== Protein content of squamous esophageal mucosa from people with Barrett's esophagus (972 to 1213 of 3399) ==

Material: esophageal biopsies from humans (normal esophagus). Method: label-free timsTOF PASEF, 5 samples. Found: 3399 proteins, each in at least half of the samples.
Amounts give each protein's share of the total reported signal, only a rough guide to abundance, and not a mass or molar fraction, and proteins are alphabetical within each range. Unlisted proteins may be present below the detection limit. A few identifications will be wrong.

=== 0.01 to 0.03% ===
• Alpha-1B-glycoprotein (A1BG) [P04217]
• Phospholipid-transporting ATPase ABCA1 (ABCA1) [O95477]
• ATP-binding cassette sub-family A member 13 (ABCA13) [Q86UQ4]
• Medium-chain specific acyl-CoA dehydrogenase, mitochondrial (ACADM) [P11310]
• Long-chain-fatty-acid--CoA ligase 5 (ACSL5) [Q9ULC5]
• Allograft inflammatory factor 1-like (AIF1L) [Q9BQI0]
• Apoptosis-inducing factor 1, mitochondrial (AIFM1) [O95831]
• Aminoacyl tRNA synthase complex-interacting multifunctional protein 1 (AIMP1) [Q12904]
• LIM domain-containing protein ajuba (AJUBA) [Q96IF1]
• GTP:AMP phosphotransferase AK3, mitochondrial (AK3) [Q9UIJ7]
• A-kinase anchor protein 12 (AKAP12) [Q02952]
• A-kinase anchor protein 13 (AKAP13) [Q12802]
• Aldo-keto reductase family 1 member B1 (AKR1B1) [P15121]
• Aldehyde dehydrogenase 1A1 (ALDH1A1) [P00352]
• Annexin A7 (ANXA7) [P20073]
• Annexin A8 (ANXA8) [P13928]
• Apolipoprotein A-IV (APOA4) [P06727]
• Rho GTPase-activating protein 1 (ARHGAP1) [Q07960]
• Rho GDP-dissociation inhibitor 2 (ARHGDIB) [P52566]
• Aspartyl/asparaginyl beta-hydroxylase (ASPH) [Q12797]
• Bifunctional purine biosynthesis protein ATIC (ATIC) [P31939]
• Sodium/potassium-transporting ATPase subunit beta-1 (ATP1B1) [P05026]
• Sarcoplasmic/endoplasmic reticulum calcium ATPase 3 (ATP2A3) [Q93084]
• Potassium-transporting ATPase alpha chain 1 (ATP4A) [P20648]
• V-type proton ATPase catalytic subunit A (ATP6V1A) [P38606]
• V-type proton ATPase subunit B, brain isoform (ATP6V1B2) [P21281]
• V-type proton ATPase subunit D (ATP6V1D) [Q9Y5K8]
• Beta-2-microglobulin (B2M) [P61769]
• Apoptosis regulator BAX (BAX) [Q07812]
• Bcl-2-associated transcription factor 1 (BCLAF1) [Q9NYF8]
• Calcyclin-binding protein (CACYBP) [Q9HB71]
• Soluble calcium-activated nucleotidase 1 (CANT1) [Q8WVQ1]
• Calcium-regulated heat-stable protein 1 (CARHSP1) [Q9Y2V2]
• Coiled-coil domain-containing protein 22 (CCDC22) [O60826]
• CD109 antigen (CD109) [Q6YHK3]
• Protein CDV3 homolog (CDV3) [Q9UKY7]
• Complement factor B (CFB) [P00751]
• Charged multivesicular body protein 4a (CHMP4A) [Q9BY43]
• Chromatin target of PRMT1 protein (CHTOP) [Q9Y3Y2]
• Creatine kinase B-type (CKB) [P12277]
• Calcium-activated chloride channel regulator 2 (CLCA2) [Q9UQC9]
• CAP-Gly domain-containing linker protein 1 (CLIP1) [P30622]
• Coronin-1B (CORO1B) [Q9BR76]
• Cytochrome c oxidase subunit 5A, mitochondrial (COX5A) [P20674]
• Crk-like protein (CRKL) [P46109]
• Alpha-crystallin B chain (CRYAB) [P02511]
• Exportin-2 (CSE1L) [P55060]
• Cystatin-C (CST3) [P01034]
• Protein CutA (CUTA) [O60888]
• Cytochrome c (CYCS) [P99999]
• Cytoplasmic FMR1-interacting protein 1 (CYFIP1) [Q7L576]
• Aspartate--tRNA ligase, cytoplasmic (DARS1) [P14868]
• Putative hydrolase DDAH2 (DDAH2) [O95865]
• Protein DDI1 homolog 2 (DDI2) [Q5TDH0]
• D-dopachrome decarboxylase (DDT) [P30046]
• Probable ATP-dependent RNA helicase DDX6 (DDX6) [P26196]
• Protein DEK (DEK) [P35659]
• ATP-dependent RNA helicase A (DHX9) [Q08211]
• Dihydrolipoyl dehydrogenase, mitochondrial (DLD) [P09622]
• Dynein axonemal heavy chain 5 (DNAH5) [Q8TE73]
• Dysbindin (DTNBP1) [Q96EV8]
• Cytoplasmic dynein 1 light intermediate chain 2 (DYNC1LI2) [O43237]
• Dysferlin (DYSF) [O75923]
• Enoyl-CoA delta isomerase 1, mitochondrial (ECI1) [P42126]
• Eukaryotic translation initiation factor 3 subunit E (EIF3E) [P60228]
• Eukaryotic translation initiation factor 3 subunit F (EIF3F) [O00303]
• Eukaryotic translation initiation factor 3 subunit H (EIF3H) [O15372]
• Eukaryotic translation initiation factor 3 subunit I (EIF3I) [Q13347]
• Eukaryotic translation initiation factor 3 subunit M (EIF3M) [Q7L2H7]
• Eukaryotic translation initiation factor 4E (EIF4E) [P06730]
• Eukaryotic translation initiation factor 5 (EIF5) [P55010]
• Echinoderm microtubule-associated protein-like 4 (EML4) [Q9HC35]
• Band 4.1-like protein 1 (EPB41L1) [Q9H4G0]
• Endoplasmic reticulum aminopeptidase 2 (ERAP2) [Q6P179]
• Eukaryotic peptide chain release factor subunit 1 (ETF1) [P62495]
• Protein FAM25C (FAM25C) [B3EWG5]
• rRNA 2'-O-methyltransferase fibrillarin (FBL) [P22087]
• Fibulin-1 (FBLN1) [P23142]
• Peptidyl-prolyl cis-trans isomerase FKBP2 (FKBP2) [P26885]
• Protein flightless-1 homolog (FLII) [Q13045]
• Flotillin-1 (FLOT1) [O75955]
• Tissue alpha-L-fucosidase (FUCA1) [P04066]
• Large ribosomal subunit protein mL64 (GADD45GIP1) [Q8TAE8]
• Glycine--tRNA ligase (GARS1) [P41250]
• Glycine amidinotransferase, mitochondrial (GATM) [P50440]
• Elongation factor G, mitochondrial (GFM1) [Q96RP9]
• Gastrokine-1 (GKN1) [Q9NS71]
• Glutaredoxin-3 (GLRX3) [O76003]
• Guanine nucleotide-binding protein G(i) subunit alpha-3 (GNAI3) [P08754]
• Guanine nucleotide-binding protein G(I)/G(S)/G(O) subunit gamma-12 (GNG12) [Q9UBI6]
• Golgi reassembly-stacking protein 2 (GORASP2) [Q9H8Y8]
• Golgi SNAP receptor complex member 2 (GOSR2) [O14653]
• Hydroxyacyl-coenzyme A dehydrogenase, mitochondrial (HADH) [Q16836]
• Histidine--tRNA ligase, cytoplasmic (HARS1) [P12081]
• HLA class I histocompatibility antigen, B alpha chain (HLA-B) [P01889]
• High mobility group protein B2 (HMGB2) [P26583]
• Hydroxymethylglutaryl-CoA synthase, cytoplasmic (HMGCS1) [Q01581]
• Heterogeneous nuclear ribonucleoprotein A0 (HNRNPA0) [Q13151]
• Heterogeneous nuclear ribonucleoprotein L (HNRNPL) [P14866]
• Hydroxysteroid dehydrogenase-like protein 2 (HSDL2) [Q6YN16]
• Heat shock 70 kDa protein 4L (HSPA4L) [O95757]
• Heat shock protein 105 kDa (HSPH1) [Q92598]
• Gamma-interferon-inducible protein 16 (IFI16) [Q16666]
• Importin-7 (IPO7) [O95373]
• Integrin beta-1 (ITGB1) [P05556]
• Kininogen-1 (KNG1) [P01042]
• Keratin, type I cytoskeletal 20 (KRT20) [P35900]
• Keratin, type I cytoskeletal 9 (KRT9) [P35527]
• Laminin subunit beta-2 (LAMB2) [P55268]
• Lysosome-associated membrane glycoprotein 1 (LAMP1) [P11279]
• Cytosol aminopeptidase (LAP3) [P28838]
• Galectin-3-binding protein (LGALS3BP) [Q08380]
• Lipopolysaccharide-responsive and beige-like anchor protein (LRBA) [P50851]
• Leucine-rich repeat-containing protein 47 (LRRC47) [Q8N1G4]
• U6 snRNA-associated Sm-like protein LSm3 (LSM3) [P62310]
• Protein MAL2 (MAL2) [Q969L2]
• Amine oxidase [flavin-containing] A (MAOA) [P21397]
• Mitogen-activated protein kinase 3 (MAPK3) [P27361]
• S-adenosylmethionine synthase isoform type-2 (MAT2A) [P31153]
• Uncharacterized protein MISP3 (MISP3) [Q96FF7]
• 3-mercaptopyruvate sulfurtransferase (MPST) [P25325]
• Large ribosomal subunit protein bL12m (MRPL12) [P52815]
• Microsomal triglyceride transfer protein large subunit (MTTP) [P55157]
• Mucin-13 (MUC13) [Q9H3R2]
• Mucin-5AC (MUC5AC) [P98088]
• Interferon-induced GTP-binding protein Mx1 (MX1) [P20591]
• Myeloid-derived growth factor (MYDGF) [Q969H8]
• Myosin regulatory light polypeptide 9 (MYL9) [P24844]
• Unconventional myosin-VI (MYO6) [Q9UM54]
• SH2/SH3 adapter protein NCK1 (NCK1) [P16333]
• NADH dehydrogenase [ubiquinone] 1 alpha subcomplex subunit 5 (NDUFA5) [Q16718]
• NADH dehydrogenase [ubiquinone] 1 beta subcomplex subunit 10 (NDUFB10) [O96000]
• NADH dehydrogenase [ubiquinone] iron-sulfur protein 3, mitochondrial (NDUFS3) [O75489]
• NADH dehydrogenase [ubiquinone] flavoprotein 2, mitochondrial (NDUFV2) [P19404]
• Nectin-4 (NECTIN4) [Q96NY8]
• Ubiquitin-like protein NEDD8 (NEDD8) [Q15843]
• Ribosome quality control complex subunit NEMF (NEMF) [O60524]
• NHL repeat-containing protein 2 (NHLRC2) [Q8NBF2]
• Nucleoside diphosphate kinase A (NME1) [P15531]
• Vesicle-fusing ATPase (NSF) [P46459]
• 2-oxoglutarate dehydrogenase complex component E1 (OGDH) [Q02218]
• Osteoclast-stimulating factor 1 (OSTF1) [Q92882]
• Platelet-activating factor acetylhydrolase IB subunit alpha2 (PAFAH1B2) [P68402]
• Serine/threonine-protein kinase PAK 1 (PAK1) [Q13153]
• Protein-L-isoaspartate(D-aspartate) O-methyltransferase (PCMT1) [P22061]
• Proliferating cell nuclear antigen (PCNA) [P12004]
• Programmed cell death protein 4 (PDCD4) [Q53EL6]
• Programmed cell death protein 6 (PDCD6) [O75340]
• PDZ and LIM domain protein 7 (PDLIM7) [Q9NR12]
• Pyridoxal kinase (PDXK) [O00764]
• Prefoldin subunit 2 (PFDN2) [Q9UHV9]
• Phosphoglucomutase-1 (PGM1) [P36871]
• Pleckstrin homology-like domain family B member 1 (PHLDB1) [Q86UU1]
• Phosphatidylinositol-binding clathrin assembly protein (PICALM) [Q13492]
• Peptidyl-prolyl cis-trans isomerase NIMA-interacting 1 (PIN1) [Q13526]
• Plakophilin-2 (PKP2) [Q99959]
• Plastin-1 (PLS1) [Q14651]
• Protein PML (PML) [P29590]
• Serine/threonine-protein phosphatase PP1-beta catalytic subunit (PPP1CB) [P62140]
• Serine/threonine-protein kinase PRP4 homolog (PRP4K) [Q13523]
• Proteasome subunit alpha type-6 (PSMA6) [P60900]
• Proteasome subunit beta type-3 (PSMB3) [P49720]
• 26S proteasome regulatory subunit 6B (PSMC4) [P43686]
• 26S proteasome regulatory subunit 10B (PSMC6) [P62333]
• 26S proteasome non-ATPase regulatory subunit 11 (PSMD11) [O00231]
• 26S proteasome non-ATPase regulatory subunit 13 (PSMD13) [Q9UNM6]
• 26S proteasome non-ATPase regulatory subunit 3 (PSMD3) [O43242]
• Serine/threonine-protein phosphatase 2A activator (PTPA) [Q15257]
• Tyrosine-protein phosphatase non-receptor type 11 (PTPN11) [Q06124]
• Poly(U)-binding-splicing factor PUF60 (PUF60) [Q9UHX1]
• Transcriptional activator protein Pur-alpha (PURA) [Q00577]
• Partner of Y14 and mago (PYM1) [Q9BRP8]
• Rab11 family-interacting protein 1 (RAB11FIP1) [Q6WKZ4]
• Ras-related protein Rab-5A (RAB5A) [P20339]
• Ras-related protein Ral-B (RALB) [P11234]
• RNA-binding motif protein, X chromosome (RBMX) [P38159]
• Eosinophil cationic protein (RNASE3) [P12724]
• Large ribosomal subunit protein eL34 (RPL34) [P49207]
• Large ribosomal subunit protein P2 (RPLP2) [P05387]
• Small ribosomal subunit protein uS14 (RPS29) [P62273]
• Ribosomal protein S6 kinase alpha-1 (RPS6KA1) [Q15418]
• RNA-splicing ligase RtcB homolog (RTCB) [Q9Y3I0]
• RNA transcription, translation and transport factor protein (RTRAF) [Q9Y224]
• Secretory carrier-associated membrane protein 2 (SCAMP2) [O15127]
• Protein SCO2 homolog, mitochondrial (SCO2) [O43819]
• Secernin-2 (SCRN2) [Q96FV2]
• Succinate dehydrogenase [ubiquinone] flavoprotein subunit, mitochondrial (SDHA) [P31040]
• Protein transport protein Sec24B (SEC24B) [O95487]
• Protein transport protein Sec24C (SEC24C) [P53992]
• Septin-8 (SEPTIN8) [Q92599]
• Pigment epithelium-derived factor (SERPINF1) [P36955]
• Splicing factor 3A subunit 1 (SF3A1) [Q15459]
• SH3 domain-binding protein 1 (SH3BP1) [Q9Y3L3]
• Endophilin-B1 (SH3GLB1) [Q9Y371]
• Serine hydroxymethyltransferase, mitochondrial (SHMT2) [P34897]
• Neutral amino acid transporter B(0) (SLC1A5) [Q15758]
• Tricarboxylate transport protein, mitochondrial (SLC25A1) [P53007]
• Amino acid transporter heavy chain SLC3A2 (SLC3A2) [P08195]
• SRA stem-loop-interacting RNA-binding protein, mitochondrial (SLIRP) [Q9GZT3]
• STE20-like serine/threonine-protein kinase (SLK) [Q9H2G2]
• Smoothelin (SMTN) [P53814]
• Small nuclear ribonucleoprotein Sm D1 (SNRPD1) [P62314]
• Putative small nuclear ribonucleoprotein G-like protein 15 (SNRPGP15) [A8MWD9]
• SNW domain-containing protein 1 (SNW1) [Q13573]
• Sorting nexin-3 (SNX3) [O60493]
• Extracellular superoxide dismutase [Cu-Zn] (SOD3) [P08294]
• Sorcin (SRI) [P30626]
• Translocon-associated protein subunit delta (SSR4) [P51571]
• Serine-threonine kinase receptor-associated protein (STRAP) [Q9Y3F4]
• Syntaxin-4 (STX4) [Q12846]
• Synemin (SYNM) [O15061]
• Synaptotagmin-like protein 2 (SYTL2) [Q9HCH5]
• Tubulin-specific chaperone A (TBCA) [O75347]
• Testin (TES) [Q9UGI8]
• Transmembrane emp24 domain-containing protein 9 (TMED9) [Q9BVK6]
• Tropomodulin-1 (TMOD1) [P28289]
• Transmembrane protease serine 11B (TMPRSS11B) [Q86T26]
• TOM1-like protein 2 (TOM1L2) [Q6ZVM7]
• Mitochondrial import receptor subunit TOM20 homolog (TOMM20) [Q15388]
• Quinone oxidoreductase PIG3 (TP53I3) [Q53FA7]
• Tumor protein D53 (TPD52L1) [Q16890]
• Tropomyosin alpha-1 chain (TPM1) [P09493]
• Tropomyosin alpha-4 chain (TPM4) [P67936]
• Nucleoprotein TPR (TPR) [P12270]
• Heat shock protein 75 kDa, mitochondrial (TRAP1) [Q12931]
• E3 ubiquitin/ISG15 ligase TRIM25 (TRIM25) [Q14258]
• Cdc42-interacting protein 4 (TRIP10) [Q15642]
• Tubulin--tyrosine ligase-like protein 12 (TTLL12) [Q14166]
• Titin (TTN) [Q8WZ42]
• SUMO-activating enzyme subunit 2 (UBA2) [Q9UBT2]
• Ubiquitin-associated protein 2-like (UBAP2L) [Q14157]
• Ubiquitin-conjugating enzyme E2 variant 1 (UBE2V1) [Q13404]
• UBX domain-containing protein 4 (UBXN4) [Q92575]
• Ubiquitin carboxyl-terminal hydrolase isozyme L3 (UCHL3) [P15374]
• E3 UFM1-protein ligase 1 (UFL1) [O94874]
• UDP-glucose:glycoprotein glucosyltransferase 1 (UGGT1) [Q9NYU2]
• UTP--glucose-1-phosphate uridylyltransferase (UGP2) [Q16851]
• Harmonin (USH1C) [Q9Y6N9]
• Ubiquitin carboxyl-terminal hydrolase 13 (USP13) [Q92995]
• Vesicle-associated membrane protein 8 (VAMP8) [Q9BV40]
• Valine--tRNA ligase (VARS1) [P26640]
• Zyxin (ZYX) [Q15942]